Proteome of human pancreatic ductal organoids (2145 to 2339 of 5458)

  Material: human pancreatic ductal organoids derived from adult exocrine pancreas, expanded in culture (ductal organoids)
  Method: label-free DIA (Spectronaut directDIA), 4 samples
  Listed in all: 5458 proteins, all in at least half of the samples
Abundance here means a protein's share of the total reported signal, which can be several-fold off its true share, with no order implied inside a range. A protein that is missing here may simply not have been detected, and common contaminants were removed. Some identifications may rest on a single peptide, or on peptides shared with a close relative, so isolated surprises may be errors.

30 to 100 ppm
gene	protein
ABCC1	Multidrug resistance-associated protein 1
ACOT8	Acyl-coenzyme A thioesterase 8
AGFG1	Arf-GAP domain and FG repeat-containing protein 1
ALDH16A1	Aldehyde dehydrogenase family 16 member A1
ANXA6	Annexin A6
AP1M1	AP-1 complex subunit mu-1
AP1S1	AP-1 complex subunit sigma-1A
APPL1	DCC-interacting protein 13-alpha
ARHGAP26	Rho GTPase-activating protein 26
ARHGAP8	Rho GTPase-activating protein 8
ATXN3	Ataxin-3
AUP1	Lipid droplet-regulating VLDL assembly factor AUP1
BAIAP2L1	BAR/IMD domain-containing adapter protein 2-like 1
BCL2L13	Bcl-2-like protein 13
BCL2L15	Bcl-2-like protein 15
BET1L	BET1-like protein
BRIX1	Ribosome biogenesis protein BRX1 homolog
C1GALT1	Glycoprotein-N-acetylgalactosamine 3-beta-galactosyltransferase 1
CAB39	Calcium-binding protein 39
CARS2	Probable cysteine--tRNA ligase, mitochondrial
CBX1	Chromobox protein homolog 1
CC2D1A	Coiled-coil and C2 domain-containing protein 1A
CCDC22	Coiled-coil domain-containing protein 22
CCDC9	Coiled-coil domain-containing protein 9
CEACAM6	Cell adhesion molecule CEACAM6
CHPT1	Cholinephosphotransferase 1
CHTOP	Chromatin target of PRMT1 protein
CISD1	CDGSH iron-sulfur domain-containing protein 1
CLCC1	Chloride channel CLIC-like protein 1
CLIP2	CAP-Gly domain-containing linker protein 2
CLPB	Mitochondrial disaggregase
CNOT11	CCR4-NOT transcription complex subunit 11
CNTRL	Centriolin
COPS6	COP9 signalosome complex subunit 6
COPS7A	COP9 signalosome complex subunit 7a
CSNK1E	Casein kinase I isoform epsilon
CSNK2B	Casein kinase II subunit beta
DCAF7	DDB1- and CUL4-associated factor 7
DDX39A	ATP-dependent RNA helicase DDX39A
DHRSX	Polyprenol dehydrogenase
DHX36	ATP-dependent DNA/RNA helicase DHX36
DNPEP	Aspartyl aminopeptidase
DR1	Protein Dr1
DYNLRB1	Dynein light chain roadblock-type 1
EIF1	Eukaryotic translation initiation factor 1
EIF2AK2	Interferon-induced, double-stranded RNA-activated protein kinase
EIF2B1	Translation initiation factor eIF2B subunit alpha
ELMO3	Engulfment and cell motility protein 3
ELP1	Elongator complex protein 1
ENDOD1	Endonuclease domain-containing 1 protein
EPB41L1	Band 4.1-like protein 1
EXOSC4	Exosome complex component RRP41
FA2H	Fatty acid 2-hydroxylase
FAM83H	Protein FAM83H
FAM98A	Protein FAM98A
GAN	Gigaxonin
GK	Glycerol kinase
GLYR1	Cytokine-like nuclear factor N-PAC
GNL3	Guanine nucleotide-binding protein-like 3
GOSR1	Golgi SNAP receptor complex member 1
GRSF1	G-rich sequence factor 1
H1-10	Histone H1.10
HCCS	Holocytochrome c-type synthase
HDGFL2	Hepatoma-derived growth factor-related protein 2
IGF2BP2	Insulin-like growth factor 2 mRNA-binding protein 2
IMPA1	Inositol monophosphatase 1
KLC4	Kinesin light chain 4
KLK6	Kallikrein-6
KTN1	Kinectin
LANCL1	Glutathione S-transferase LANCL1
LDAH	Lipid droplet-associated hydrolase
LGMN	Legumain
LRRC57	Leucine-rich repeat-containing protein 57
LRRFIP2	Leucine-rich repeat flightless-interacting protein 2
MACF1	Microtubule-actin cross-linking factor 1, isoforms 1/2/3/4/5
MAIP1	m-AAA protease-interacting protein 1, mitochondrial
MAN1A1	Mannosyl-oligosaccharide 1,2-alpha-mannosidase IA
MAP1S	Microtubule-associated protein 1S
MCM7	DNA replication licensing factor MCM7
MIX23	Protein MIX23
MPI	Mannose-6-phosphate isomerase
MPZL2	Myelin protein zero-like protein 2
MRE11	Double-strand break repair protein MRE11
MRPL14	Large ribosomal subunit protein uL14m
MRPL17	Large ribosomal subunit protein bL17m
MRPL3	Large ribosomal subunit protein uL3m
MRPL35	Large ribosomal subunit protein bL35m
MRPL4	Large ribosomal subunit protein uL4m
MRPS5	Small ribosomal subunit protein uS5m
MRTO4	mRNA turnover protein 4 homolog
MSH6	DNA mismatch repair protein Msh6
MT-ND4	NADH-ubiquinone oxidoreductase chain 4
MTARC2	Mitochondrial amidoxime reducing component 2
MTHFD1L	Monofunctional C1-tetrahydrofolate synthase, mitochondrial
MTRES1	Mitochondrial transcription rescue factor 1
NAE1	NEDD8-activating enzyme E1 regulatory subunit
NCOA5	Nuclear receptor coactivator 5
NCSTN	Nicastrin
NDUFA3	NADH dehydrogenase [ubiquinone] 1 alpha subcomplex subunit 3
NDUFS5	NADH dehydrogenase [ubiquinone] iron-sulfur protein 5
NOC3L	Nucleolar complex protein 3 homolog
NRAS	GTPase NRas
NUP155	Nuclear pore complex protein Nup155
NUP98	Nuclear pore complex protein Nup98-Nup96
OARD1	ADP-ribose glycohydrolase OARD1
P4HA2	Prolyl 4-hydroxylase subunit alpha-2
PACSIN3	Protein kinase C and casein kinase substrate in neurons protein 3
PARVA	Alpha-parvin
PBK	Lymphokine-activated killer T-cell-originated protein kinase
PCBP3	Poly(rC)-binding protein 3
PDS5A	Sister chromatid cohesion protein PDS5 homolog A
PEX11B	Peroxisomal membrane protein 11B
PFAS	Phosphoribosylformylglycinamidine synthase
PFN3	Profilin-3
PGPEP1L	Pyroglutamyl-peptidase 1-like protein
PLAA	Phospholipase A-2-activating protein
PLCB3	1-phosphatidylinositol 4,5-bisphosphate phosphodiesterase beta-3
PNKP	Bifunctional polynucleotide phosphatase/kinase
POLD1	DNA polymerase delta catalytic subunit
PPP1CB	Serine/threonine-protein phosphatase PP1-beta catalytic subunit
PPP2R5A	Serine/threonine-protein phosphatase 2A 56 kDa regulatory subunit alpha isoform
PPP2R5E	Serine/threonine-protein phosphatase 2A 56 kDa regulatory subunit epsilon isoform
PPP5C	Serine/threonine-protein phosphatase 5
PPP6R3	Serine/threonine-protein phosphatase 6 regulatory subunit 3
PRKACG	cAMP-dependent protein kinase catalytic subunit gamma
PRPF4	U4/U6 small nuclear ribonucleoprotein Prp4
PRR15L	Proline-rich protein 15-like protein
PRXL2A	Peroxiredoxin-like 2A
PTRH2	Peptidyl-tRNA hydrolase 2, mitochondrial
RAB20	Ras-related protein Rab-20
RBM4	RNA-binding protein 4
RETREG3	Reticulophagy regulator 3
REXO2	Oligoribonuclease, mitochondrial
RHOF	Rho-related GTP-binding protein RhoF
RMDN1	Regulator of microtubule dynamics protein 1
RMDN3	Regulator of microtubule dynamics protein 3
RNASET2	Ribonuclease T2
RNF2	E3 ubiquitin-protein ligase RING2
RPS4Y1	Small ribosomal subunit protein eS4, Y isoform 1
RPS6KA1	Ribosomal protein S6 kinase alpha-1
RPS6KA3	Ribosomal protein S6 kinase alpha-3
RSL24D1	Probable ribosome biogenesis protein RLP24
RSU1	Ras suppressor protein 1
RTKN	Rhotekin
RTN4IP1	NAD(P)H oxidoreductase RTN4IP1, mitochondrial
RUFY1	RUN and FYVE domain-containing protein 1
SACM1L	Phosphatidylinositol-3-phosphatase SAC1
SAR1A	Small COPII coat GTPase SAR1A
SCAMP3	Secretory carrier-associated membrane protein 3
SCYL1	N-terminal kinase-like protein
SDF2L1	Stromal cell-derived factor 2-like protein 1
SELENOH	Selenoprotein H
SH3KBP1	SH3 domain-containing kinase-binding protein 1
SKIC3	Superkiller complex protein 3
SLC39A11	Zinc transporter ZIP11
SLC7A5	Large neutral amino acids transporter small subunit 1
SLC9A3	Sodium/hydrogen exchanger 3
SMARCA5	SWI/SNF-related matrix-associated actin-dependent regulator of chromatin subfamily A member 5
SMARCC2	SWI/SNF complex subunit SMARCC2
SNW1	SNW domain-containing protein 1
SNX27	Sorting nexin-27
SRRM1	Serine/arginine repetitive matrix protein 1
STIM1	Stromal interaction molecule 1
STK26	Serine/threonine-protein kinase 26
STUB1	E3 ubiquitin-protein ligase CHIP
STX5	Syntaxin-5
TBC1D9B	TBC1 domain family member 9B
THOC3	THO complex subunit 3
TIMMDC1	Complex I assembly factor TIMMDC1, mitochondrial
TMCO4	Transmembrane and coiled-coil domain-containing protein 4
TMEM11	Transmembrane protein 11, mitochondrial
TMEM209	Transmembrane protein 209
TMEM256	Transmembrane protein 256
TMEM41A	Transmembrane protein 41A
TPMT	Thiopurine S-methyltransferase
TRADD	Tumor necrosis factor receptor type 1-associated DEATH domain protein
TRAPPC4	Trafficking protein particle complex subunit 4
TRIP4	Activating signal cointegrator 1
TSG101	Tumor susceptibility gene 101 protein
TSTD1	Thiosulfate:glutathione sulfurtransferase
TUBB6	Tubulin beta-6 chain
TUBGCP4	Gamma-tubulin complex component 4
UBAP2L	Ubiquitin-associated protein 2-like
USP10	Ubiquitin carboxyl-terminal hydrolase 10
USP24	Ubiquitin carboxyl-terminal hydrolase 24
VAMP5	Vesicle-associated membrane protein 5
VAV2	Guanine nucleotide exchange factor VAV2
VKORC1L1	Vitamin K epoxide reductase complex subunit 1-like protein 1
VPS16	Vacuolar protein sorting-associated protein 16 homolog
VPS4A	Vacuolar protein sorting-associated protein 4A
WDR18	WD repeat-containing protein 18
WDR75	WD repeat-containing protein 75
XPO7	Exportin-7
YARS2	Tyrosine--tRNA ligase, mitochondrial
YIPF6	Protein YIPF6